gstr1, Glutathione S-transferase rho in Danio rerio

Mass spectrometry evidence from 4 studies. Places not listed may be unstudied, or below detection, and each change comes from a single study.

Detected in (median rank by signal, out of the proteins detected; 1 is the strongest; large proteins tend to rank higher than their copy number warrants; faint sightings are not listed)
larva	no. 680 of 6000 (1 study)
larval trunk	no. 940 of 5700 (1 study)
heart ventricle	no. 260 of 440 (1 study)
embryo	no. 1200 of 7700 (1 study)